**Protein content of DMSO-treated human H1792 lung adenocarcinoma cells (rows 1–482 of 2894)**

H1792 is a human lung adenocarcinoma cell line carrying a KRAS G12C mutation. These cells were grown for 48 h with DMSO, the solvent used for the drugs in this study, and whole-cell lysates were profiled by isobaric-tag proteomics. They serve as the untreated baseline for drug comparisons.

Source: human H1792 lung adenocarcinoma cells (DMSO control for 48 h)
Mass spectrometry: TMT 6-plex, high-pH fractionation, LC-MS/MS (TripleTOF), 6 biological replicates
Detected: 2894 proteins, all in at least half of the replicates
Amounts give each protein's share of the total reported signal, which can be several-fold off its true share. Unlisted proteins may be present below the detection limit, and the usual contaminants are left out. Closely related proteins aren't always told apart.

ACTG1 [P63261]: 22000 ppm; PKM [P14618]: 14000 ppm; NCL [P19338]: 12000 ppm; EEF1A1P5/EEF1A1 [Q5VTE0]: 11000 ppm; HSPA8 [P11142]: 9800 ppm; FLNA [P21333]: 9000 ppm; NPM1 [P06748]: 9000 ppm; VIM [P08670]: 8800 ppm; PLEC [Q15149]: 8600 ppm; TUBA1B [P68363]: 7800 ppm; HSP90AA1 [P07900]: 7000 ppm; H2BC13/H2BC1 [Q99880]: 7000 ppm; TKT [P29401]: 6800 ppm; RPL6 [Q02878]: 6700 ppm; GAPDH [P04406]: 6100 ppm; ENO1 [P06733]: 6100 ppm.
HSPD1 [P10809]: 5900 ppm; HSPA5 [P11021]: 5900 ppm; ALDOA [P04075]: 5900 ppm; MYH9 [P35579]: 5700 ppm; P4HB [P07237]: 5600 ppm; RPL3 [P39023]: 5600 ppm; AHNAK [Q09666]: 5400 ppm; EEF2 [P13639]: 5400 ppm; HSP90AB1 [P08238]: 5400 ppm; G6PD [P11413]: 5300 ppm; PGK1 [P00558]: 5000 ppm; HNRNPU [Q00839]: 5000 ppm; NME2 [P22392]: 4900 ppm; PDIA3 [P30101]: 4800 ppm; FASN [P49327]: 4700 ppm; VCP [P55072]: 4600 ppm.
PRDX6 [P30041]: 4400 ppm; AKR1B10 [O60218]: 4400 ppm; MSN [P26038]: 4100 ppm; PRDX1 [Q06830]: 4100 ppm; RPL7A [P62424]: 4000 ppm; LDHB [P07195]: 3900 ppm; RPS4X [P62701]: 3900 ppm; TALDO1 [P37837]: 3800 ppm; GSTP1 [P09211]: 3800 ppm; RPS3 [P23396]: 3800 ppm; HNRNPK [P61978]: 3800 ppm; AKR1C3 [P42330]: 3800 ppm; CCT2 [P78371]: 3700 ppm; RPL13A [P40429]: 3600 ppm; HNRNPA2B1 [P22626]: 3600 ppm; EEF1G [P26641]: 3600 ppm.
GPI [P06744]: 3600 ppm; RPL8 [P62917]: 3600 ppm; HSP90B1 [P14625]: 3500 ppm; CALR [P27797]: 3500 ppm; CFL1 [P23528]: 3500 ppm; HNRNPM [P52272]: 3500 ppm; HSPE1 [P61604]: 3300 ppm; CCT5 [P48643]: 3300 ppm; CCT4 [P50991]: 3300 ppm; RPS2 [P15880]: 3300 ppm; HNRNPA0 [Q13151]: 3300 ppm; PPIA [P62937]: 3200 ppm; ACTN4 [O43707]: 3200 ppm; CCT8 [P50990]: 3200 ppm; XRCC6 [P12956]: 3200 ppm; NQO1 [P15559]: 3100 ppm.
ANXA1 [P04083]: 3100 ppm; S100A6 [P06703]: 3100 ppm; TUBB4B [P68371]: 3100 ppm; DYNC1H1 [Q14204]: 3100 ppm; HNRNPC [P07910]: 3100 ppm; AKR1B1 [P15121]: 3000 ppm; XRCC5 [P13010]: 2800 ppm; LDHA [P00338]: 2800 ppm; CLTC [Q00610]: 2800 ppm; MDH1 [P40925]: 2800 ppm; LMNA [P02545]: 2800 ppm; EEF1D [P29692]: 2800 ppm; PABPC1/PABPC3 [P11940]: 2800 ppm; RPS9 [P46781]: 2700 ppm; FLNC [Q14315]: 2700 ppm; FLNB [O75369]: 2700 ppm.
PARK7 [Q99497]: 2600 ppm; YWHAE [P62258]: 2600 ppm; STIP1 [P31948]: 2600 ppm; GOT2 [P00505]: 2600 ppm; TPI1 [P60174]: 2600 ppm; HSPA9 [P38646]: 2600 ppm; TGM2 [P21980]: 2500 ppm; GART [P22102]: 2500 ppm; CCT7 [Q99832]: 2500 ppm; PGD [P52209]: 2500 ppm; TXNRD1 [Q16881]: 2500 ppm; ANXA2/ANXA2P2 [P07355]: 2500 ppm; HMGB1/HMGB1P1 [P09429]: 2400 ppm; ATP5F1B [P06576]: 2400 ppm; TLN1 [Q9Y490]: 2400 ppm; RPL4 [P36578]: 2400 ppm.
PDIA4 [P13667]: 2300 ppm; HYOU1 [Q9Y4L1]: 2300 ppm; RPL10 [P27635]: 2300 ppm; HNRNPD [Q14103]: 2300 ppm; SFPQ [P23246]: 2200 ppm; RPL13 [P26373]: 2200 ppm; ANXA5 [P08758]: 2200 ppm; TXN [P10599]: 2200 ppm; HNRNPR [O43390]: 2100 ppm; MTHFD1 [P11586]: 2100 ppm; RPL23A [P62750]: 2100 ppm; SND1 [Q7KZF4]: 2100 ppm; RPLP0 [P05388]: 2100 ppm; PSMD2 [Q13200]: 2000 ppm; RPL27 [P61353]: 2000 ppm; GANAB [Q14697]: 2000 ppm.
HNRNPA1 [P09651]: 2000 ppm; AHCY [P23526]: 2000 ppm; RBMX [P38159]: 1900 ppm; RPL35A [P18077]: 1900 ppm; RPS16 [P62249]: 1900 ppm; CCT6A [P40227]: 1900 ppm; KRT18 [P05783]: 1900 ppm; NONO [Q15233]: 1900 ppm; RPS11 [P62280]: 1900 ppm; CSE1L [P55060]: 1900 ppm; HSPA1B/HSPA1A [P0DMV9]: 1900 ppm; RPL10A [P62906]: 1900 ppm; EIF5A/EIF5AL1/EIF5A2 [P63241]: 1800 ppm; AARS1 [P49588]: 1800 ppm; RPS19 [P39019]: 1800 ppm; SERPINH1 [P50454]: 1800 ppm.
PPIB [P23284]: 1800 ppm; PFKP [Q01813]: 1800 ppm; NES [P48681]: 1800 ppm; RPL28 [P46779]: 1700 ppm; RPL5 [P46777]: 1700 ppm; UCHL1 [P09936]: 1700 ppm; RPL26/RPL26L1 [P61254]: 1700 ppm; UBA1 [P22314]: 1700 ppm; ATP5F1A [P25705]: 1700 ppm; EIF4A1 [P60842]: 1700 ppm; MDH2 [P40926]: 1600 ppm; MAP4 [P27816]: 1600 ppm; TAGLN2 [P37802]: 1600 ppm; DDX5 [P17844]: 1600 ppm; DHX9 [Q08211]: 1600 ppm; PTBP1 [P26599]: 1600 ppm.
RPS3A [P61247]: 1600 ppm; CYCS [P99999]: 1500 ppm; TXNDC5 [Q8NBS9]: 1500 ppm; ACLY [P53396]: 1500 ppm; VCL [P18206]: 1500 ppm; SERBP1 [Q8NC51]: 1500 ppm; YWHAZ [P63104]: 1500 ppm; CAND1 [Q86VP6]: 1500 ppm; TCP1 [P17987]: 1500 ppm; RPS23 [P62266]: 1500 ppm; PFN1 [P07737]: 1500 ppm; RPL15 [P61313]: 1500 ppm; RPL19 [P84098]: 1400 ppm; CCT3 [P49368]: 1400 ppm; RPS24 [P62847]: 1400 ppm; EEF1B2 [P24534]: 1400 ppm.
GCN1 [Q92616]: 1400 ppm; FSCN1 [Q16658]: 1400 ppm; RPL23 [P62829]: 1400 ppm; EIF3J [O75822]: 1400 ppm; PTMA [P06454]: 1400 ppm; EIF3B [P55884]: 1400 ppm; RPS10 [P46783]: 1400 ppm; PRDX2 [P32119]: 1300 ppm; ESD [P10768]: 1300 ppm; RACK1 [P63244]: 1300 ppm; TARS1 [P26639]: 1300 ppm; EIF4G1 [Q04637]: 1300 ppm; TPM4 [P67936]: 1300 ppm; RPL21 [P46778]: 1300 ppm; RPL37 [P61927]: 1300 ppm; SNRNP200 [O75643]: 1300 ppm.
EFHD2 [Q96C19]: 1300 ppm; RPL32 [P62910]: 1300 ppm; CAP1 [Q01518]: 1300 ppm; AKR1C1 [Q04828]: 1300 ppm; IQGAP1 [P46940]: 1200 ppm; PSMA1 [P25786]: 1200 ppm; RAN [P62826]: 1200 ppm; EPRS1 [P07814]: 1200 ppm; XPO1 [O14980]: 1200 ppm; SSRP1 [Q08945]: 1200 ppm; HNRNPAB [Q99729]: 1200 ppm; PSMA3 [P25788]: 1200 ppm; PAICS [P22234]: 1200 ppm; IDH1 [O75874]: 1200 ppm; RPS7 [P62081]: 1200 ppm; SRSF1 [Q07955]: 1200 ppm.
COTL1 [Q14019]: 1200 ppm; KARS1 [Q15046]: 1200 ppm; MATR3 [P43243]: 1200 ppm; NOLC1 [Q14978]: 1200 ppm; RPL18A [Q02543]: 1200 ppm; ILF3 [Q12906]: 1200 ppm; IARS1 [P41252]: 1200 ppm; ANXA6 [P08133]: 1200 ppm; PA2G4 [Q9UQ80]: 1100 ppm; EIF2S3/EIF2S3B [P41091]: 1100 ppm; EZR [P15311]: 1100 ppm; PRKDC [P78527]: 1100 ppm; RPL7 [P18124]: 1100 ppm; ILF2 [Q12905]: 1100 ppm; HSPA4 [P34932]: 1100 ppm; SF3B3 [Q15393]: 1100 ppm.
KPNB1 [Q14974]: 1100 ppm; RPL27A [P46776]: 1100 ppm; CAPN2 [P17655]: 1100 ppm; RPL12 [P30050]: 1100 ppm; ACAA2 [P42765]: 1100 ppm; RPS13 [P62277]: 1100 ppm; RPSA [P08865]: 1100 ppm; PHB1 [P35232]: 1100 ppm; RPL31 [P62899]: 1000 ppm; DPYSL3 [Q14195]: 1000 ppm; RPS29 [P62273]: 1000 ppm; TRIM28 [Q13263]: 1000 ppm; GTF2I [P78347]: 1000 ppm; ATIC [P31939]: 1000 ppm; CAVIN1 [Q6NZI2]: 1000 ppm; PRMT1 [Q99873]: 1000 ppm.
KRT7 [P08729]: 1000 ppm; PPA1 [Q15181]: 1000 ppm; HNRNPH1 [P31943]: 1000 ppm; NAP1L1 [P55209]: 1000 ppm; SPTAN1 [Q13813]: 1000 ppm; YARS1 [P54577]: 990 ppm; PCNA [P12004]: 990 ppm; HADHB [P55084]: 990 ppm; RPS17 [P08708]: 990 ppm; SSB [P05455]: 960 ppm; RPL11 [P62913]: 960 ppm; STMN1 [P16949]: 960 ppm; NAMPT [P43490]: 960 ppm; DNAAF5 [Q86Y56]: 950 ppm; PRKCSH [P14314]: 940 ppm; PARP1 [P09874]: 940 ppm.
RPS6 [P62753]: 940 ppm; PHB2 [Q99623]: 930 ppm; DDX39B [Q13838]: 920 ppm; PSME1 [Q06323]: 920 ppm; PDIA6 [Q15084]: 920 ppm; RPL34 [P49207]: 910 ppm; FARSB [Q9NSD9]: 910 ppm; EIF2S1 [P05198]: 910 ppm; FKBP3 [Q00688]: 910 ppm; PRPS2 [P11908]: 910 ppm; VARS1 [P26640]: 910 ppm; RPS5 [P46782]: 900 ppm; RPS15 [P62841]: 900 ppm; ETFB [P38117]: 900 ppm; KRT8 [P05787]: 900 ppm; UGDH [O60701]: 890 ppm.
YWHAQ [P27348]: 890 ppm; FKBP2 [P26885]: 890 ppm; TPT1 [P13693]: 890 ppm; TMSB4X [P62328]: 880 ppm; RPS8 [P62241]: 880 ppm; RAB1A [P62820]: 880 ppm; NASP [P49321]: 880 ppm; PLS3 [P13797]: 880 ppm; H2BC21/H2BC3/H2BC17/… [Q16778]: 870 ppm; SLC25A5 [P05141]: 870 ppm; EHD4 [Q9H223]: 860 ppm; KHSRP [Q92945]: 860 ppm; RPS21 [P63220]: 860 ppm; RPS27A/UBC [P62979]: 840 ppm; DDB1 [Q16531]: 840 ppm; HADHA [P40939]: 840 ppm.
CAD [P27708]: 830 ppm; SYNCRIP [O60506]: 820 ppm; EIF5 [P55010]: 820 ppm; H4C1 [P62805]: 810 ppm; KHDRBS1 [Q07666]: 810 ppm; RPL29 [P47914]: 810 ppm; SORD [Q00796]: 800 ppm; USP14 [P54578]: 800 ppm; RARS1 [P54136]: 800 ppm; ETFA [P13804]: 790 ppm; RPL18 [Q07020]: 790 ppm; OLA1 [Q9NTK5]: 790 ppm; MAP1B [P46821]: 790 ppm; EIF4A3 [P38919]: 790 ppm; DDX1 [Q92499]: 790 ppm; PSAP [P07602]: 790 ppm.
WDR1 [O75083]: 780 ppm; SUPT16H [Q9Y5B9]: 780 ppm; FKBP4 [Q02790]: 780 ppm; RTTN [Q86VV8]: 770 ppm; TUFM [P49411]: 770 ppm; UBE2N [P61088]: 760 ppm; ACTA1/ACTC1/ACTG2/… [P68133]: 760 ppm; RPL24 [P83731]: 750 ppm; GSPT1 [P15170]: 750 ppm; ANP32B [Q92688]: 750 ppm; CS [O75390]: 740 ppm; ABCE1 [P61221]: 740 ppm; SRSF3 [P84103]: 730 ppm; CORO1B [Q9BR76]: 730 ppm; EIF5B [O60841]: 730 ppm; PIR [O00625]: 730 ppm.
RPL9 [P32969]: 730 ppm; DARS1 [P14868]: 730 ppm; HNRNPL [P14866]: 720 ppm; GMPS [P49915]: 720 ppm; RPS15A [P62244]: 720 ppm; RPS12 [P25398]: 710 ppm; DDX3X [O00571]: 710 ppm; NACA [Q13765]: 710 ppm; PEBP1 [P30086]: 710 ppm; FBL [P22087]: 710 ppm; SRP14 [P37108]: 710 ppm; FABP5 [Q01469]: 700 ppm; SNRNP70 [P08621]: 700 ppm; SEPTIN9 [Q9UHD8]: 700 ppm; PSMA6 [P60900]: 700 ppm; RPL14 [P50914]: 700 ppm.
BCLAF1 [Q9NYF8]: 700 ppm; APEX1 [P27695]: 690 ppm; CLIC1 [O00299]: 690 ppm; PCBP1 [Q15365]: 690 ppm; TPM1 [H7BYY1]: 690 ppm; APRT [P07741]: 680 ppm; RPL38 [P63173]: 680 ppm; SNRPD2 [P62316]: 680 ppm; DSTN [P60981]: 680 ppm; GSTO1 [P78417]: 680 ppm; ATP5PO [P48047]: 670 ppm; UGP2 [Q16851]: 670 ppm; YWHAG [P61981]: 670 ppm; LTA4H [P09960]: 670 ppm; RPS20 [P60866]: 670 ppm; IMPDH2 [P12268]: 660 ppm.
SRSF6 [Q13247]: 660 ppm; PRDX5 [P30044]: 660 ppm; PRPF8 [Q6P2Q9]: 660 ppm; DLD [P09622]: 650 ppm; PSMC2 [P35998]: 650 ppm; ARHGDIA [P52565]: 650 ppm; AIP [O00170]: 640 ppm; PPP2R1A [P30153]: 640 ppm; MIF [P14174]: 640 ppm; FUBP1 [Q96AE4]: 640 ppm; EIF1AX/EIF1AY [P47813]: 630 ppm; S100A11 [P31949]: 630 ppm; PSMD12 [O00232]: 630 ppm; ANXA4 [P09525]: 630 ppm; RALY [Q9UKM9]: 630 ppm; ACTN1 [P12814]: 620 ppm.
SEPTIN7 [Q16181]: 620 ppm; H3C1/H3-4 [P68431]: 620 ppm; CDK1 [P06493]: 620 ppm; SRSF10 [O75494]: 620 ppm; NPEPPS [P55786]: 620 ppm; ME1 [P48163]: 620 ppm; EIF3A [Q14152]: 620 ppm; RPL17 [P18621]: 610 ppm; PABPC4 [Q13310]: 610 ppm; TBCA [O75347]: 610 ppm; ST13/ST13P4/ST13P5 [P50502]: 600 ppm; RPS18 [P62269]: 590 ppm; MYL6 [P60660]: 590 ppm; TPM2 [A7XZE4]: 590 ppm; RBBP7 [Q16576]: 580 ppm; AP2B1 [P63010]: 580 ppm.
RPL37A [P61513]: 580 ppm; IPO5 [O00410]: 580 ppm; GSTM3 [P21266]: 580 ppm; PSMB7 [Q99436]: 580 ppm; MVP [Q14764]: 570 ppm; NUDC [Q9Y266]: 570 ppm; GARS1 [P41250]: 570 ppm; SET/SETSIP [Q01105]: 570 ppm; CORO1C [Q9ULV4]: 560 ppm; COPA [P53621]: 560 ppm; EIF3H [O15372]: 560 ppm; CAPRIN1 [Q14444]: 560 ppm; SF3B2 [Q13435]: 560 ppm; EIF3C/EIF3CL [Q99613]: 560 ppm; UBR4 [Q5T4S7]: 550 ppm; PPP1CA [P62136]: 550 ppm.
EFTUD2 [Q15029]: 550 ppm; SNRPB2 [P08579]: 540 ppm; SH3BGRL3 [Q9H299]: 540 ppm; CTSD [P07339]: 540 ppm; PSMD13 [Q9UNM6]: 540 ppm; HNRNPA3 [P51991]: 540 ppm; RUVBL2 [Q9Y230]: 540 ppm; RUVBL1 [Q9Y265]: 540 ppm; PDCD5 [O14737]: 540 ppm; PGAM1 [P18669]: 540 ppm; LGALS1 [P09382]: 530 ppm; MAT2A [P31153]: 530 ppm; GLUD1/GLUD2 [P00367]: 530 ppm; COPG1 [Q9Y678]: 520 ppm; PSMD3 [O43242]: 520 ppm; GLO1 [Q04760]: 520 ppm.
SRPK1 [Q96SB4]: 520 ppm; CHMP4B [Q9H444]: 520 ppm; ERP44 [Q9BS26]: 520 ppm; FH [P07954]: 520 ppm; TRAP1 [Q12931]: 510 ppm; SPTBN1 [Q01082]: 510 ppm; IPO7 [O95373]: 510 ppm; SBDS [Q9Y3A5]: 510 ppm; PSMD11 [O00231]: 510 ppm; RPL36A [P83881]: 510 ppm; PSAT1 [Q9Y617]: 510 ppm; DOCK5 [Q9H7D0]: 510 ppm; SOD1 [P00441]: 510 ppm; PDCD6IP [Q8WUM4]: 510 ppm; ACO1 [P21399]: 510 ppm; AKR1D1 [P51857]: 510 ppm.
PSMA5 [P28066]: 500 ppm; SEC31A [O94979]: 500 ppm; EIF2A [Q9BY44]: 500 ppm; SNRPD3 [P62318]: 500 ppm; SHMT2 [P34897]: 500 ppm; GRPEL1 [Q9HAV7]: 500 ppm; RSL1D1 [O76021]: 500 ppm; DNM1L [O00429]: 500 ppm; ANP32A [P39687]: 500 ppm; USP7 [Q93009]: 500 ppm; LARS1 [Q9P2J5]: 500 ppm; ATP5F1C [P36542]: 500 ppm; PSMD1 [Q99460]: 490 ppm; RANBP2 [P49792]: 490 ppm; YBX3 [P16989]: 490 ppm; RTCB [Q9Y3I0]: 490 ppm.
SAE1 [Q9UBE0]: 490 ppm; MAPRE1 [Q15691]: 490 ppm; RPS26/RPS26P11 [P62854]: 490 ppm; GLRX3 [O76003]: 490 ppm; GDI2 [P50395]: 490 ppm; RBM4/RBM4B [Q9BWF3]: 490 ppm; ACAT1 [P24752]: 490 ppm; SRSF9 [Q13242]: 480 ppm; MYL12A/MYL12B/MYL9 [P19105]: 480 ppm; CSDE1 [O75534]: 480 ppm; DCTN2 [Q13561]: 480 ppm; WARS1 [P23381]: 480 ppm; SEPTIN2 [Q15019]: 480 ppm; UPF1 [Q92900]: 480 ppm; LUC7L2 [Q9Y383]: 480 ppm; LRPPRC [P42704]: 480 ppm.
MCM3 [P25205]: 470 ppm; SF3B1 [O75533]: 470 ppm; UBE2V1 [Q13404]: 470 ppm; ARCN1 [P48444]: 470 ppm; HSPB1 [P04792]: 470 ppm; GOT1 [P17174]: 470 ppm; VDAC1 [P21796]: 470 ppm; NUDT21 [O43809]: 470 ppm; RPS14 [P62263]: 470 ppm; MCM2 [P49736]: 460 ppm; TPR [P12270]: 460 ppm; EBNA1BP2 [Q99848]: 460 ppm; CLTA [P09496]: 460 ppm; ELOB [Q15370]: 460 ppm; STRAP [Q9Y3F4]: 460 ppm; PSMA4 [P25789]: 450 ppm.
RECQL [P46063]: 450 ppm; HNRNPDL [O14979]: 450 ppm; RECQL5 [O94762]: 450 ppm; PSMD4 [P55036]: 450 ppm; EIF3G [O75821]: 450 ppm; AK2 [P54819]: 450 ppm; QARS1 [P47897]: 450 ppm; HDLBP [Q00341]: 440 ppm; CPNE3 [O75131]: 440 ppm; PSMD6 [Q15008]: 440 ppm; S100A4 [P26447]: 440 ppm; PTGR1 [Q14914]: 440 ppm; CTPS1 [P17812]: 440 ppm; TNPO1 [Q92973]: 440 ppm; SRM [P19623]: 440 ppm; HSPH1 [Q92598]: 440 ppm.
PNP [P00491]: 440 ppm; NSUN2 [Q08J23]: 440 ppm.

Cytoskeletal proteins, glycolytic enzymes, chaperones and ribosomal proteins dominate the top of the list, as expected for a proliferating cancer cell line. The aldo-keto reductases AKR1B10 and AKR1C3 also rank high; these enzymes are often abundant in lung cancer lines with an active oxidative-stress response.